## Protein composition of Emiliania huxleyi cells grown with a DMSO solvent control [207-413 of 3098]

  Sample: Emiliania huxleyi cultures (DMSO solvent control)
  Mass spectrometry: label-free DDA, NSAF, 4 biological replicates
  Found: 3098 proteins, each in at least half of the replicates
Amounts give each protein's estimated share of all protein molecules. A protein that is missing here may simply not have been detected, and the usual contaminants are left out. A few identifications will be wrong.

207. Lhcf40 Light harvesting protein [R1EIV2]  0.1%
208. EMIHUDRAFT_440362 Uncharacterized protein [R1FES8]  0.1%
209. petA Cytochrome f [Q4G3D7]  0.1%
210. EMIHUDRAFT_308356 Glutathione peroxidase [R1EIK7]  0.1%
211. EMIHUDRAFT_443238 Alkyl hydroperoxide reductase subunit C/ Thiol specific antioxidant domain-containing protein [R1EWC7]  0.1%
212. Lhcf18 Light harvesting protein [R1CV07]  0.1%
213. EMIHUDRAFT_440838 Uncharacterized protein [R1DTH7]  0.1%
214. rpl6 Large ribosomal subunit protein uL6c [Q4G353]  0.1%
215. EMIHUDRAFT_437335 Inorganic pyrophosphatase [R1FU37]  0.1%
216. EMIHUDRAFT_437840 Putative methylenetetrahydrofolate reductase [R1BLH4]  0.1%
217. EMIHUDRAFT_194914 Uncharacterized protein [R1E434]  0.1%
218. EMIHUDRAFT_455541 Uncharacterized protein [R1DGI5]  0.1%
219. EMIHUDRAFT_456254 60S acidic ribosomal protein P0 [R1D864]  0.1%
220. EMIHUDRAFT_198750 Electron transfer flavo protein beta-subunit [R1FIP2]  0.1%
221. EMIHUDRAFT_415402 40S ribosomal protein S8 [R1ERC3]  0.1%
222. EMIHUDRAFT_70587 60S ribosomal protein L3 [R1FDP2]  0.1%
223. Arf1 ADP-ribosylation factor [R1DH33]  0.1%
224. EMIHUDRAFT_454655 Uncharacterized protein [R1DSP1]  0.1%
225. EMIHUDRAFT_443369 Mitochondrial processing peptidase [R1F0W9]  0.1%
226. EMIHUDRAFT_438040 Mitochondrial processing peptidase [R1D5F0]  0.1%
227. Lhcf32 Light harvesting protein [R1CP00]  0.099%
228. ASS1 Argininosuccinate synthase [R1F6E1]  0.099%
229. EMIHUDRAFT_436239 60S ribosomal protein L21 [R1DTA2]  0.099%
230. EMIHUDRAFT_431772 Uncharacterized protein [R1G791]  0.099%
231. EMIHUDRAFT_441629 Electron transfer flavo protein subunit alpha, mitochondrial [R1DED1]  0.099%
232. EMIHUDRAFT_468866 AAA+ ATPase domain-containing protein [R1EWL5]  0.098%
233. EMIHUDRAFT_446237 Small ribosomal subunit protein uS7 domain-containing protein [R1DGQ1]  0.098%
234. EMIHUDRAFT_229044 Uncharacterized protein [R1FEM4]  0.097%
235. EMIHUDRAFT_433742 60S ribosomal protein L27 [R1FTT4]  0.097%
236. rpl23 Large ribosomal subunit protein uL23c [Q4G363]  0.097%
237. rps4 Small ribosomal subunit protein uS4c [Q4G3A4]  0.097%
238. EMIHUDRAFT_444406 40S ribosomal protein S17 [R1CGA1]  0.096%
239. groEL Chaperonin GroEL, chloroplastic [Q4G3D5]  0.096%
240. EMIHUDRAFT_446899 Uncharacterized protein [R1DU79]  0.096%
241. Sar1a-2 Sar1 GTPase [R1F2D0]  0.096%
242. EMIHUDRAFT_436544 S1 motif domain-containing protein [R1C2D2]  0.096%
243. rps19 Small ribosomal subunit protein uS19c [Q4G361]  0.095%
244. EMIHUDRAFT_448687 Peptidylprolyl isomerase [R1F266]  0.095%
245. EMIHUDRAFT_437585 ShKT domain-containing protein [R1D4W9]  0.095%
246. EMIHUDRAFT_434842 14-3-3 protein [R1F396]  0.095%
247. EMIHUDRAFT_448590 Small ribosomal subunit protein uS17 [R1D344]  0.095%
248. RPL30 Putative ribosomal protein L30 [R1DSP2]  0.095%
249. ATPVG V-type proton ATPase subunit G [R1CAN4]  0.095%
250. EMIHUDRAFT_361748 Eukaryotic translation initiation factor 5A [R1DSV0]  0.095%
251. EMIHUDRAFT_436533 Succinate--CoA ligase [R1C2C0]  0.095%
252. EMIHUDRAFT_362722 Ribosomal protein L37a [R1FKD6]  0.094%
253. MPMT1 Protoporphyrin IX methyltransferase [R1BRI2]  0.094%
254. EMIHUDRAFT_451861 Uncharacterized protein [R1BVB0]  0.094%
255. EMIHUDRAFT_462433 Uncharacterized protein [R1DK55]  0.094%
256. EMIHUDRAFT_439725 Cytochrome b-c1 complex subunit Rieske, mitochondrial [R1G2P1]  0.094%
257. EMIHUDRAFT_461307 Photosynthesis system II assembly factor Ycf48/Hcf136-like domain-containing protein [R1EAZ1]  0.094%
258. EMIHUDRAFT_433874 Uncharacterized protein [R1DKL0]  0.094%
259. EMIHUDRAFT_48468 Peptidylprolyl isomerase [R1BUK7]  0.093%
260. EMIHUDRAFT_447689 CSD domain-containing protein [R1CJP1]  0.093%
261. Lhcf30_1 Light harvesting protein [R1BVJ8]  0.092%
262. rps11 Small ribosomal subunit protein uS11c [Q4G348]  0.092%
263. EMIHUDRAFT_433309 Proliferation-associated protein 2G4 [R1E112]  0.092%
264. EMIHUDRAFT_351398 ribose-5-phosphate isomerase [R1FK83]  0.092%
265. EMIHUDRAFT_438398 40S ribosomal protein S3a [R1BFR6]  0.092%
266. EMIHUDRAFT_373699 Uncharacterized protein [R1CYU7]  0.092%
267. EMIHUDRAFT_414143 Peptidyl-prolyl cis-trans isomerase [R1E946]  0.092%
268. EMIHUDRAFT_352067 Nitroreductase domain-containing protein [R1DF81]  0.091%
269. EMIHUDRAFT_459873 Heat shock protein 60 [R1D6F2]  0.091%
270. Lhcf10_2 Light harvesting protein [R1DCN2]  0.091%
271. CRT-2 Calreticulin [R1DMJ3]  0.091%
272. EMIHUDRAFT_68109 Putative cytochrome-c peroxidase [R1BGH2]  0.091%
273. EMIHUDRAFT_356503 40S ribosomal protein SA [R1E369]  0.091%
274. EMIHUDRAFT_420527 Tr-type G domain-containing protein [R1DK71]  0.091%
275. EMIHUDRAFT_58086 Large ribosomal subunit protein eL24-related N-terminal domain-containing protein [R1FPS7]  0.091%
276. EMIHUDRAFT_438450 Small nuclear ribonucleoprotein Sm D3 [R1BE67]  0.091%
277. EMIHUDRAFT_416950 ATP-dependent metalloprotease FtsH [R1BCR3]  0.091%
278. A0A0D3IRM8 60S ribosomal protein L38  0.091%
279. rpl3 Large ribosomal subunit protein uL3c [Q4G364]  0.09%
280. EMIHUDRAFT_461962 3-oxoacyl-synthase [R1D916]  0.09%
281. EMIHUDRAFT_436615 Ubiquitin [R1DZ00]  0.09%
282. EMIHUDRAFT_446324 Electron transfer flavoprotein alpha/beta-subunit N-terminal domain-containing protein [R1D253]  0.09%
283. EMIHUDRAFT_439791 Elongation factor Ts, mitochondrial [R1FWF4]  0.09%
284. RAN-1 GTP-binding nuclear protein [R1FGT1]  0.09%
285. rpl5 Large ribosomal subunit protein uL5c [Q4G355]  0.09%
286. EMIHUDRAFT_455983 Glutamine amidotransferase type-2 domain-containing protein [R1DCP0]  0.09%
287. EMIHUDRAFT_365759 Uncharacterized protein [R1D3T5]  0.089%
288. Lhcf28 Light harvesting protein [R1FJF4]  0.089%
289. EMIHUDRAFT_431920 Glycine-rich protein [R1E3U3]  0.089%
290. EMIHUDRAFT_432393 dTDP-glucose 4,6-dehydratase [R1E5N3]  0.089%
291. CRT-1 Calreticulin [R1D6Y1]  0.089%
292. EMIHUDRAFT_205459 Peptidyl-prolyl cis-trans isomerase [R1EID3]  0.089%
293. EMIHUDRAFT_448062 Delta-aminolevulinic acid dehydratase [R1E5Y1]  0.089%
294. ATPVd V-type proton ATPase subunit [R1BFZ2]  0.088%
295. EMIHUDRAFT_465730 Ubiquinol-cytochrome C reductase complex 14kD subunit [R1DLK4]  0.088%
296. EMIHUDRAFT_351999 60S ribosomal protein L32 [R1F8R6]  0.088%
297. EMIHUDRAFT_316252 40S ribosomal protein S3a [R1C8J6]  0.088%
298. EMIHUDRAFT_460677 Cysteine synthase [R1D8F4]  0.088%
299. EMIHUDRAFT_439486 40S ribosomal protein S19 [R1DZL0]  0.088%
300. EMIHUDRAFT_65821 Adenylate kinase [R1C6C5]  0.088%
301. EMIHUDRAFT_61612 Uncharacterized protein [R1EB57]  0.088%
302. EMIHUDRAFT_46488 50S ribosomal protein L9, chloroplastic [R1DUS7]  0.088%
303. CHC1 Clathrin heavy chain [R1G4I0]  0.087%
304. EMIHUDRAFT_427625 ATP-dependent metalloprotease FtsH [R1BZN1]  0.087%
305. Lhcf2 Light harvesting protein [R1ED82]  0.087%
306. DLD2 Putative Lipoamide dehydrogenase 1 [R1E5W6]  0.087%
307. EMIHUDRAFT_437575 ABM domain-containing protein [R1BNL3]  0.087%
308. EMIHUDRAFT_456563 Phosphoglycerate mutase [R1EV79]  0.086%
309. Lhcf19_1 Light harvesting protein [R1DNR0]  0.086%
310. EMIHUDRAFT_447532 Uncharacterized protein [R1FSB1]  0.086%
311. EMIHUDRAFT_427548 Ribosomal eL28/Mak16 domain-containing protein [R1C2L5]  0.086%
312. rps5 Small ribosomal subunit protein uS5c [Q4G352]  0.085%
313. EMIHUDRAFT_459357 AMP-dependent synthetase/ligase domain-containing protein [R1BZG5]  0.085%
314. EMIHUDRAFT_414178 60S ribosomal protein L13a [R1EEX3]  0.085%
315. Rab11-1 Ras-related protein [R1FIJ3]  0.085%
316. Tic110 Tic110 [R1ELU4]  0.085%
317. EMIHUDRAFT_424199 Bifunctional phosphoribosylaminoimidazolecarboxamide formyltransferase [R1ELN4]  0.085%
318. Lhcf7 Light harvesting protein [R1DY94]  0.085%
319. EMIHUDRAFT_414772 Light harvesting protein [R1DEA6]  0.084%
320. EMIHUDRAFT_362889 Uncharacterized protein [R1FJY3]  0.084%
321. rps13 Small ribosomal subunit protein uS13c [Q4G349]  0.084%
322. EMIHUDRAFT_440955 peptidylprolyl isomerase [R1F9L9]  0.084%
323. EMIHUDRAFT_456646 Aminotransferase class I/classII large domain-containing protein [R1EUC3]  0.084%
324. EMIHUDRAFT_115614 Uncharacterized protein [R1DJ83]  0.084%
325. EMIHUDRAFT_433093 Plectin/eS10 N-terminal domain-containing protein [R1D8W1]  0.084%
326. EMIHUDRAFT_349824 CRAL-TRIO domain-containing protein [R1EAZ3]  0.084%
327. EMIHUDRAFT_465242 Phage shock protein A [R1D7G1]  0.084%
328. EMIHUDRAFT_460004 Cytochrome b-c1 complex subunit Rieske, mitochondrial [R1DHA4]  0.083%
329. EMIHUDRAFT_432486 60S ribosomal protein L31 [R1DUW7]  0.083%
330. EMIHUDRAFT_465364 Quinone oxidoreductase [R1BJY8]  0.083%
331. EMIHUDRAFT_417816 Cytochrome c-553 [R1FQX8]  0.083%
332. EMIHUDRAFT_312649 Histone H3 [R1D7K6]  0.083%
333. EMIHUDRAFT_444048 Pyruvate dehydrogenase E1 component subunit beta [R1ERU6]  0.083%
334. rpl22 Large ribosomal subunit protein uL22c [Q4G360]  0.082%
335. rps7 Small ribosomal subunit protein uS7c [Q4G343]  0.082%
336. EMIHUDRAFT_439215 Pyruvate kinase [R1EEU6]  0.082%
337. EMIHUDRAFT_66467 asparagine synthase (glutamine-hydrolyzing) [R1E035]  0.082%
338. EMIHUDRAFT_106967 Light harvesting protein [R1D5F1]  0.081%
339. EMIHUDRAFT_459736 Uncharacterized protein [R1BPW9]  0.081%
340. EMIHUDRAFT_439938 Uncharacterized protein [R1FTP0]  0.081%
341. EMIHUDRAFT_439754 SAP domain-containing protein [R1FM89]  0.081%
342. EMIHUDRAFT_447695 Uncharacterized protein [R1EIN3]  0.081%
343. EMIHUDRAFT_458081 Uncharacterized protein [R1CKY8]  0.081%
344. Lhcf17 Light harvesting protein [R1FP66]  0.08%
345. EMIHUDRAFT_360139 Mitochondrial carrier protein [R1D7S0]  0.08%
346. rpl2 Large ribosomal subunit protein uL2c [Q4G362]  0.08%
347. EMIHUDRAFT_419514 CobW C-terminal domain-containing protein [R1FCB9]  0.08%
348. EMIHUDRAFT_454632 50S ribosomal protein L15 [R1FSI7]  0.079%
349. EMIHUDRAFT_431800 DUF4399 domain-containing protein [R1E2C4]  0.079%
350. rps9 Small ribosomal subunit protein uS9c [Q4G346]  0.079%
351. ATPVC V-type proton ATPase subunit C [R1BJJ5]  0.079%
352. EMIHUDRAFT_435983 Uncharacterized protein [R1EGS2]  0.079%
353. EMIHUDRAFT_419394 RRM domain-containing protein [R1C7Q5]  0.079%
354. EMIHUDRAFT_413815 Flavin-containing monooxygenase [R1CZQ0]  0.079%
355. CPO Coproporphyrinogen oxidase [R1BIJ4]  0.078%
356. EMIHUDRAFT_433800 Mesencephalic astrocyte-derived neurotrophic factor homolog [R1DIQ7]  0.078%
357. EMIHUDRAFT_439403 Uncharacterized protein [R1B2I4]  0.078%
358. TUBB1 Tubulin beta chain [R1BPR0]  0.078%
359. NEUB N-acetylneuraminic acid synthase [R1BLY5]  0.077%
360. psaL Photosystem I reaction center subunit XI [Q4G3B5]  0.077%
361. EMIHUDRAFT_194718 RRM domain-containing protein [R1FSH2]  0.077%
362. EMIHUDRAFT_69888 50S ribosomal protein L28 [R1CZK8]  0.077%
363. EMIHUDRAFT_445986 Uncharacterized protein [R1BS19]  0.076%
364. DAHPS Phospho-2-dehydro-3-deoxyheptonate aldolase [R1FF78]  0.076%
365. EMIHUDRAFT_75352 Ribosome recycling factor domain-containing protein [R1CBQ7]  0.076%
366. Rab1b-1 Ras-related protein [R1C7V8]  0.076%
367. EMIHUDRAFT_370468 Uncharacterized protein [R1C1Y3]  0.076%
368. EMIHUDRAFT_437166 ABC transporter domain-containing protein [R1DEZ0]  0.076%
369. EMIHUDRAFT_215904 PDZ domain-containing protein [R1BL17]  0.076%
370. SQD1 Sulfolipid biosynthesis protein [R1D6P9]  0.076%
371. SIR2 Ferredoxin-sulfite reductase [R1DP77]  0.075%
372. EMIHUDRAFT_427499 Pyridoxine biosynthesis protein [R1E1E0]  0.075%
373. EMIHUDRAFT_457670 Large ribosomal subunit protein uL15/eL18 domain-containing protein [R1EDW4]  0.075%
374. rpl27 Large ribosomal subunit protein bL27c [Q4G3B1]  0.075%
375. EMIHUDRAFT_459987 Acyl carrier protein [R1D0Y2]  0.074%
376. EMIHUDRAFT_437005 Chaperonin 10 [R1BWL7]  0.074%
377. EMIHUDRAFT_467883 Citrate synthase [R1FBN4]  0.074%
378. EMIHUDRAFT_69753 Adaptor protein ClpS core domain-containing protein [R1FX90]  0.073%, detected in 3 of 4
379. EMIHUDRAFT_200700 Uncharacterized protein [R1DSS3]  0.073%
380. EMIHUDRAFT_437007 Acyl carrier protein [R1DI06]  0.073%
381. EMIHUDRAFT_441121 Phospholipid/glycerol acyltransferase domain-containing protein [R1DEQ8]  0.073%
382. EMIHUDRAFT_441206 Short-chain dehydrogenase [R1DHY2]  0.073%
383. PYC Pyruvate carboxylase [R1D0C2]  0.073%
384. EMIHUDRAFT_432669 Protein kinase domain-containing protein [R1CCX2]  0.073%
385. psbH Photosystem II reaction center protein H [Q4G3C2]  0.073%
386. Lhcf16_1 Light harvesting protein [R1EB65]  0.073%
387. EMIHUDRAFT_429491 glycine hydroxymethyltransferase [R1FJG9]  0.073%
388. EMIHUDRAFT_423315 UDP-glucose 6-dehydrogenase [R1FKY6]  0.072%
389. PGMI1 2,3-BPG-independent phosphoglycerate mutase [R1CCM8]  0.072%
390. EMIHUDRAFT_465904 Uncharacterized protein [R1CUS9]  0.072%
391. EMIHUDRAFT_434865 Uncharacterized protein [R1EXI2]  0.072%
392. Lhcf25_1 Light harvesting protein [R1DCB2]  0.072%
393. EMIHUDRAFT_436386 Uncharacterized protein [R1E2Y2]  0.072%
394. EMIHUDRAFT_459881 FKBP3 basic tilted helix bundle domain-containing protein [R1BKD7]  0.072%
395. EMIHUDRAFT_363772 SAM domain-containing protein [R1FK89]  0.072%
396. EMIHUDRAFT_433854 Large ribosomal subunit protein uL15/eL18 domain-containing protein [R1FIZ5]  0.072%
397. EMIHUDRAFT_68698 60S ribosomal protein L39 [R1CW48]  0.072%
398. EMIHUDRAFT_436031 Delta CA [R1EGY0]  0.072%
399. EMIHUDRAFT_308697 60S ribosomal protein L35 [R1DVJ5]  0.071%
400. MGO Putative mago nashi [R1FSU7]  0.071%
401. EMIHUDRAFT_218313 Light harvesting protein [R1BEH6]  0.071%
402. Lhcf42 Light harvesting protein [R1BA06]  0.071%
403. EMIHUDRAFT_451022 Malate dehydrogenase [R1CB91]  0.071%
404. EMIHUDRAFT_63063 Putative prohibitin [R1FPT0]  0.071%
405. EMIHUDRAFT_441078 Uncharacterized protein [R1DHF2]  0.071%
406. ALDH10 Putative mitochondrial aldehyde dehydrogenase [R1EIW7]  0.071%
407. EMIHUDRAFT_450776 Uncharacterized protein [R1E494]  0.07%
408. EMIHUDRAFT_435273 phosphoserine transaminase [R1EQ71]  0.07%
409. EMIHUDRAFT_48961 Peptidylprolyl isomerase [R1EII1]  0.07%
410. EMIHUDRAFT_434018 Fructose-1,6-bisphosphatase, cytosolic [R1FII8]  0.07%
411. EMIHUDRAFT_309350 Magnesium chelatase H subunit [R1F8J6]  0.07%
412. EMIHUDRAFT_441818 Large ribosomal subunit protein uL4c [R1DBB7]  0.07%
413. GGPS Geranylgeranyl pyrophosphate synthase [R1CWE3]  0.07%